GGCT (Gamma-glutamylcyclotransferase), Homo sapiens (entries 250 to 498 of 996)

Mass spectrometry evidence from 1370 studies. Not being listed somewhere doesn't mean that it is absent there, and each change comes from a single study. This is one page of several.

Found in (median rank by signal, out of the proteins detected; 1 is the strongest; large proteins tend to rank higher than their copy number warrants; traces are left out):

  CD4+ T cells — #1600 of 7700 (3 studies, 1200 to 5000)
  aqueous humor — #500 of 780 (5 studies, 370 to 680)
  OE33 cells — #1200 of 4600 (2 studies, 1100 to 1300)
  transplanted colon organoids — #1200 of 4700 (1 study)
  gingival crevicular fluid (Homo sapiens with microbial community) — #880 of 2500 (1 study)
  DLD-1 cells — #1200 of 4600 (7 studies, 260 to 1600)
  H9 embryonic stem cells — #1200 of 4600 (1 study)
  HK-2 cells (Homo sapiens with Severe acute respiratory syndrome coronavirus 2) — #1200 of 4300 (1 study)
  LGG275 astrocytoma cells — #1300 of 5300 (1 study)
  THP-1 cells — #1200 of 4800 (16 studies, middle half 980 to 1600)
  KG-1 cells — #1400 of 6000 (1 study)
  HPAC cells — #880 of 2400 (3 studies, 740 to 1800)
  H441 cells — #1600 of 7700 (2 studies, 1400 to 1800)
  maternal-fetal contact region — #630 of 1200 (1 study)
  HEK293 cells — #1400 of 5900 (49 studies, middle half 1100 to 1800)
  synovial membrane — #1500 of 7000 (1 study)
  mature monocyte-derived dendritic cells — #1100 of 3800 (1 study)
  esophagus — #1200 of 4600 (4 studies, 690 to 2300)
  cardiac endothelial cells — #1700 of 8400 (1 study)
  SW1990 cells — #1500 of 7000 (1 study)
  urinary bladder — #1200 of 4600 (1 study)
  MV4-11 cells — #1500 of 6700 (5 studies, 960 to 1900)
  glomerulus — #560 of 930 (3 studies, 140 to 690)
  SK-MEL-239 cells — #1300 of 4700 (1 study)
  Caco-2 cells — #1300 of 4900 (6 studies, 550 to 1700)
  PSN1 cells — #1700 of 8900 (1 study)
  white matter — #940 of 2600 (5 studies, 330 to 1800)
  liver metastasis — #1600 of 7000 (1 study)
  THP-1 macrophages — #1200 of 4000 (10 studies, middle half 1100 to 1600)
  medulla oblongata — #1000 of 2900 (1 study)
  ME-1 cells — #1400 of 5800 (1 study)
  NIH:OVCAR-3 cells — #1300 of 4900 (1 study)
  SiHa cells (Homo sapiens with Human papillomavirus type 16) — #1200 of 3900 (1 study)
  parietal cortex — #1100 of 3700 (1 study)
  DU145 cells — #1500 of 6200 (2 studies, 1300 to 1700)
  EGI-1 cells — #1400 of 5800 (1 study)
  SUIT-2 cells — #900 of 2300 (2 studies, 850 to 940)
  SUM159PT cells — #1400 of 5600 (5 studies, 1200 to 2100)
  PC-3 and PC-3M cells — #960 of 2600 (1 study)
  hepatic progenitor cells — #1100 of 3400 (1 study)
  A549 cells (Homo sapiens with Influenza A virus) — #1600 of 7100 (4 studies, 860 to 3100)
  mature monocyte-derived dendritic cells (Homo sapiens with human herpesvirus 1) — #1200 of 3800 (1 study)
  Huh-7 Lunet cells — #980 of 2700 (1 study)
  lung endothelial cells — #1800 of 8500 (1 study)
  head and neck squamous cell carcinoma tumor — #1800 of 9200 (1 study)
  MKN cells — #900 of 2200 (1 study)
  visceral adipose tissue — #750 of 1600 (1 study)
  brain endothelial cells — #1800 of 8500 (1 study)
  ovarian clear cell carcinoma cells — #1500 of 6100 (1 study)
  iPSC-derived cardiomyocytes — #1500 of 6000 (7 studies, 1100 to 3900)
  intrahepatic cholangiocarcinoma cell lines — #980 of 2700 (1 study)
  jejunal mucosa — #1500 of 6400 (1 study)
  PANC-1 and stellate cell co-culture — #900 of 2200 (1 study)
  midbrain organoids — #1300 of 4400 (2 studies, 1000 to 1500)
  OPM-2 cells — #1700 of 8100 (1 study)
  intermediate monocytes — #1200 of 4100 (1 study)
  OCI-AML2 cells — #1400 of 5200 (2 studies, 1200 to 1600)
  LOUCY cells — #1200 of 3600 (1 study)
  iPSC-derived cortical neurons — #1400 of 5500 (2 studies, 1400 to 1500)
  naive B cells — #1100 of 3300 (2 studies, 79 to 2100)
  tumor — #1500 of 6200 (1 study)
  ovarian tumor — #1700 of 7300 (3 studies, 1000 to 1800)
  HL-60 cells — #1400 of 5400 (5 studies, 850 to 1900)
  MDA-MB-415 cells — #1200 of 4000 (1 study)
  intestinal epithelial cell monolayers — #1400 of 5500 (1 study)
  A549 cells — #1500 of 6300 (27 studies, middle half 1300 to 1900)
  MM.1S cells — #1500 of 5600 (8 studies, middle half 1100 to 1700)
  HEK293T cells — #1400 of 5500 (41 studies, middle half 1100 to 1900)
  frontal cortex — #1200 of 3500 (6 studies, 690 to 1900)
  EBC-1 cells — #1400 of 5000 (2 studies, 1300 to 1400)
  A549 cells (Homo sapiens with Severe acute respiratory syndrome coronavirus 2) — #1300 of 4500 (3 studies, 990 to 1600)
  SIG-M5 cells — #1500 of 5800 (1 study)
  SKM-1 cells — #1500 of 6000 (1 study)
  WaGa cells (Homo sapiens with Merkel cell polyomavirus) — #1300 of 4200 (1 study)
  occipital cortex — #1200 of 3800 (1 study)
  JeKo-1 cells — #1500 of 5500 (1 study)
  LPS141 cells — #1600 of 6600 (1 study)
  jejunal enterocytes — #1500 of 6200 (1 study)
  kidney endothelial cells — #1800 of 8500 (1 study)
  dentate gyrus — #1400 of 4900 (1 study)
  SK-N-BE(2) cells — #1600 of 6600 (2 studies, 1300 to 1900)
  bile — #890 of 2000 (2 studies, 560 to 1200)
  anterior lens capsule — #1500 of 5500 (1 study)
  Caco-2 cells (Homo sapiens with Severe acute respiratory syndrome coronavirus 2) — #1400 of 5100 (4 studies, 1000 to 1800)
  brain — #1400 of 4700 (5 studies, 560 to 3200)
  olfactory bulb — #1100 of 3000 (2 studies, 910 to 1300)
  gastric tumor stroma — #780 of 1500 (1 study)
  NCM460 cells — #730 of 1300 (1 study)
  Hs 766T cells — #980 of 2400 (2 studies, 830 to 1100)
  PL45 cells — #1000 of 2500 (1 study)
  TEX cells — #1600 of 6800 (1 study)
  HCT-15 cells — #1500 of 5900 (2 studies, 1300 to 1700)
  prefrontal cortex — #810 of 1600 (3 studies, 770 to 1400)
  HCT116 cells — #1500 of 5700 (29 studies, middle half 1200 to 1800)
  hematopoietic stem cells — #1200 of 3500 (1 study)
  PC-3 cells — #1500 of 5800 (10 studies, middle half 1100 to 1900)
  pleura — #1500 of 5500 (1 study)
  SQ20B cells — #1100 of 3200 (1 study)
  breast — #1300 of 4200 (4 studies, 1100 to 1700)
  urothelial tumor cells — #1200 of 3700 (1 study)
  MDA-MB-231 cells — #1400 of 4700 (30 studies, middle half 1100 to 1700)
  LN-229 cells — #1100 of 2900 (1 study)
  BLM cells — #1800 of 7700 (1 study)
  liver endothelial cells — #1900 of 8400 (1 study)
  skeletal muscle — #1000 of 2400 (13 studies, middle half 720 to 1000)
  Capan-2 cells — #1000 of 2400 (3 studies, 740 to 1600)
  adipose tissue mast cells — #1100 of 3000 (1 study)
  ERα-CALUX cells — #1400 of 4700 (1 study)
  olfactory mucosa — #1200 of 3300 (1 study)
  colorectal tumor — #1300 of 4000 (5 studies, 960 to 1800)
  T2 cells — #1400 of 4700 (1 study)
  A549-hACE2 cells (Homo sapiens with Severe acute respiratory syndrome coronavirus 2) — #1700 of 6700 (1 study)
  EOL-1 cells — #1600 of 5900 (1 study)
  SeAx cells — #1200 of 3500 (1 study)
  aortic endothelial cells — #1600 of 6100 (2 studies, 1500 to 1800)
  glomeruli — #840 of 1600 (3 studies, 63 to 2200)
  Hep3B2.1-7 cells — #1700 of 6600 (1 study)
  NCI-H2030 cells — #1600 of 5600 (2 studies, 1200 to 1900)
  neural stem cell spheroids — #1100 of 2600 (1 study)
  amygdala — #880 of 1700 (1 study)
  MDA-MB-231-LM2 cells — #1600 of 5600 (1 study)
  HUVEC — #1700 of 6300 (6 studies, 1400 to 2100)
  Caki-1 cells — #1200 of 3400 (1 study)
  high-grade glioma — #1400 of 4600 (1 study)
  Jurkat cells — #1600 of 5900 (18 studies, middle half 1300 to 2100)
  urothelial tumoroids — #1300 of 3800 (1 study)
  neuroepithelial stem cells — #1200 of 3200 (1 study)
  meninges — #1000 of 2400 (1 study)
  RKO cells — #1600 of 5600 (8 studies, middle half 1300 to 1800)
  iPSC-derived neural cells — #1900 of 8300 (1 study)
  blood outgrowth endothelial cells — #2000 of 8300 (1 study)
  A549-hACE2 cells — #1800 of 6700 (1 study)
  HepaRG cells — #1000 of 2200 (3 studies, 690 to 1100)
  induced neurons — #1600 of 5900 (5 studies, 530 to 2300)
  A673 cells — #1700 of 5900 (2 studies, 1400 to 1900)
  SK-N-SH cells (Homo sapiens with Severe acute respiratory syndrome coronavirus 2) — #1500 of 4600 (1 study)
  MCF10A cells — #1700 of 6000 (8 studies, middle half 1500 to 1800)
  HEL92.1.7 cells — #1600 of 5800 (1 study)
  IGROV1 cells — #1600 of 5200 (1 study)
  A1847 cells — #1400 of 4400 (1 study)
  H1792 cells — #1200 of 2900 (1 study)
  AC16 cells — #1700 of 6500 (2 studies, 1500 to 2000)
  iPSC-derived cardiomyocyte differentiation culture — #1400 of 4400 (1 study)
  SNU-423 cells — #1800 of 6600 (1 study)
  Ramos cells — #1500 of 4500 (5 studies, 1100 to 2500)
  cardiac fibroblasts — #1400 of 3900 (1 study)
  blood platelets — #950 of 1900 (2 studies, 870 to 1000)
  AsPC-1 cells — #1400 of 4000 (3 studies, 740 to 1500)
  kidney — #1200 of 3200 (5 studies, 730 to 1400)
  glioma stem cells — #2000 of 8500 (2 studies, 1200 to 2900)
  ALL-SIL cells — #1300 of 3300 (1 study)
  seminal vesicle — #940 of 1800 (1 study)
  MKL-1 cells (Homo sapiens with Merkel cell polyomavirus) — #1400 of 3900 (1 study)
  liver — #1500 of 4700 (19 studies, middle half 1300 to 1600)
  pancreatic stellate cells — #1200 of 2800 (2 studies, 830 to 1500)
  kidney cortex — #1500 of 4600 (2 studies, 1300 to 1700)
  cancer cell lines — #1800 of 6900 (2 studies, 800 to 2900)
  enteroids — #1800 of 6300 (1 study)
  SW480 and SW620 cells — #1300 of 3700 (1 study)
  iPSC-derived podocytes — #1300 of 3400 (1 study)
  colon mucosa — #1400 of 3700 (4 studies, 1000 to 1700)
  C1R cells — #1000 of 2200 (1 study)
  Caki-2 cells — #1300 of 3300 (1 study)
  bone marrow leukemic blasts — #1000 of 2200 (1 study)
  SD-1 cells — #1700 of 5700 (1 study)
  NCI-H23 cells — #1600 of 5400 (2 studies, 860 to 2400)
  MOLT-4 cells — #1700 of 5600 (2 studies, 1400 to 1900)
  LM2 cells — #1900 of 7400 (1 study)
  H1688 cells — #1000 of 2200 (1 study)
  U2OS cells — #1600 of 5200 (18 studies, middle half 1200 to 2200)
  Mono-Mac-6 cells — #1700 of 6000 (1 study)
  low-grade serous ovarian carcinoma cell lines — #1600 of 5500 (1 study)
  cervical squamous cell carcinoma cells — #1800 of 6300 (1 study)
  sperm — #1100 of 2600 (7 studies, 780 to 3000)
  premotor cortex — #1400 of 3700 (1 study)
  tumor-associated macrophages — #1500 of 4700 (2 studies, 1200 to 1900)
  UPMD2 cells — #1300 of 3200 (1 study)
  A549 cells (Homo sapiens with Influenza B virus) — #1600 of 5300 (1 study)
  KG-1a cells — #1700 of 6000 (1 study)
  thyroid — #990 of 1900 (3 studies, 780 to 1000)
  SET-2 cells — #1700 of 5900 (1 study)
  HepAD38 cells — #1500 of 4400 (1 study)
  lung tumor — #1700 of 5700 (4 studies, 1600 to 1900)
  cerebrospinal fluid — #790 of 1200 (5 studies, 570 to 1000)
  intestinal organoid monolayers (Homo sapiens with microbial community) — #1800 of 6300 (1 study)
  bone marrow reticulocytes — #940 of 1700 (1 study)
  HPB-ALL cells — #1300 of 3200 (1 study)
  MNT-1 cells — #1700 of 5800 (2 studies, 1300 to 2200)
  embryonic stem cells — #1900 of 7200 (5 studies, 680 to 2800)
  MM6 cells — #1800 of 5900 (1 study)
  SaOS-2 cells — #1900 of 7000 (1 study)
  AGS cells — #1700 of 5300 (3 studies, 1500 to 1800)
  gastric tumor tissue — #880 of 1500 (1 study)
  THP-1 cells (Homo sapiens with Mycobacterium marinum) — #1300 of 3100 (1 study)
  fibroblasts (Homo sapiens with human cytomegalovirus) — #1900 of 6600 (1 study)
  pancreatic tumor — #1600 of 5100 (4 studies, 880 to 2700)
  kidney tubulointerstitium — #1900 of 6800 (1 study)
  limbal epithelial stem cells — #1500 of 4100 (1 study)
  A-498 cells — #1700 of 5300 (2 studies, 1500 to 1900)
  HT-1080 cells — #1600 of 5000 (5 studies, 1200 to 3200)
  Huh7 cells (Homo sapiens with Severe acute respiratory syndrome coronavirus 2) — #1800 of 5900 (2 studies, 880 to 2700)
  lung adenocarcinoma cells — #2000 of 7100 (2 studies, 1600 to 2300)
  left ventricle — #1700 of 5600 (4 studies, 1600 to 2500)
  T-ALL cells — #1600 of 4800 (2 studies, 1200 to 2100)
  cerebellum — #1400 of 3700 (4 studies, 1200 to 1500)
  pluripotent stem cells — #1800 of 5600 (1 study)
  trophectoderm-like cells — #2200 of 8600 (1 study)
  BT-549 cells — #1800 of 5900 (4 studies, 1200 to 2300)
  activated CD4+ T cells — #1400 of 3400 (1 study)
  granulosa cells — #1500 of 4000 (4 studies, 1300 to 1800)
  92-1 cells — #1300 of 2900 (1 study)
  skin mast cells — #1300 of 2900 (1 study)
  stem cell-derived cardiomyocyte aggregates — #1500 of 4000 (1 study)
  dermal fibroblasts — #1800 of 5700 (8 studies, middle half 1700 to 2600)
  GAMG cells — #2000 of 7000 (2 studies, 1800 to 2200)
  cartilage chondrocytes — #1300 of 3100 (1 study)
  SK-N-SH cells (Homo sapiens with Japanese encephalitis virus) — #1400 of 3200 (1 study)
  Kasumi-1 cells — #1600 of 4500 (3 studies, 280 to 1700)
  articular chondrocytes — #2000 of 7200 (1 study)
  NCH82 cells — #1200 of 2600 (1 study)
  lung airway cells — #920 of 1500 (1 study)
  bone marrow — #1500 of 3800 (2 studies, 1000 to 1900)
  SNU-387 cells — #1900 of 6300 (2 studies, 1200 to 2600)
  Calu-3 cells — #2100 of 7400 (2 studies, 1200 to 2900)
  thyroid gland — #1500 of 4100 (2 studies, 980 to 2100)
  QH cells — #1400 of 3500 (1 study)
  iPS cells — #1500 of 3800 (4 studies, 1100 to 1700)
  LUHMES cells — #1700 of 4700 (2 studies, 1500 to 1800)
  platelets — #1400 of 3500 (4 studies, 1200 to 1700)
  alveolar type 2 epithelial cells — #1200 of 2600 (1 study)
  ACHN cells — #1400 of 3400 (1 study)
  retina — #1600 of 4100 (2 studies, 1200 to 1900)
  cultured adipocytes — #1900 of 6000 (1 study)
  A549 cells (Homo sapiens with Simian adenovirus Y25 with Severe acute respiratory syndrome coronavirus 2) — #1900 of 6400 (1 study)
  KURAMOCHI cells — #1700 of 5100 (1 study)
  monocyte-derived dendritic cells — #1100 of 2100 (1 study)
  Huh7 xenograft tumor (Homo sapiens with Mus musculus) — #1600 of 4400 (1 study)
  myocardium — #1900 of 6000 (1 study)
  cardiac organoids — #1800 of 5200 (2 studies, 1600 to 1900)
  placenta — #1100 of 2100 (2 studies, 560 to 1600)
  keratinocytes — #1600 of 4100 (6 studies, 910 to 1700)
  OKF6/TERT1 cells — #1600 of 4100 (1 study)
  iPSC-derived macrophages — #1600 of 4500 (4 studies, 930 to 4600)
  NB4 cells — #1700 of 4900 (2 studies, 1300 to 2100)
  brainstem organoids — #1300 of 3000 (1 study)
  mural thrombus — #1000 of 1700 (1 study)
  BEAS-2B cells — #1300 of 2600 (3 studies, 600 to 1900)
  macrophages — #1500 of 3900 (1 study)
  umbilical vein endothelial cells — #1800 of 5400 (5 studies, 1100 to 1900)